== Gallus gallus RPL19, Ribosomal protein L19 [Q5ZKK8] ==

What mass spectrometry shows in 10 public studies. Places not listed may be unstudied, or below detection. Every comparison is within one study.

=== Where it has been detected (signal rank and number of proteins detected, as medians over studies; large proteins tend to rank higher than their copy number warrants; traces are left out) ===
* chondrogenic micromass culture [#110 of 5900 (1 study)]
* midbrain [#190 of 5800 (1 study)]
* embryonic fibroblasts [#250 of 2300 (1 study)]
* liver [#350 of 3300 (2 studies, 240 to 460)]
* DT40 cells [#570 of 5100 (2 studies, 320 to 820)]
* bursa of Fabricius (Gallus gallus with Reticuloendotheliosis virus) [#600 of 5600 (1 study)]
* brain [#650 of 6300 (1 study)]
* skeletal muscle [#360 of 1000 (1 study)]

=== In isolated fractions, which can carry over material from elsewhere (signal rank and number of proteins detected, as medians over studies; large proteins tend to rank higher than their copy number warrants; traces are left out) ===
* DT40 cells, chromatin [#1000 of 5700 (1 study)]

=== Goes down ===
* day 6 vs day 1 of chondrogenic culture, in chondrogenic micromass cultures from chicken embryonic limb bud chondroprogenitor cells: 1.6-fold (n=3)

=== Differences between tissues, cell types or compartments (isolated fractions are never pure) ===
* migrasomes (collagen) vs cell body, in Gallus gallus embryo cells: 2.4-fold higher (n=3)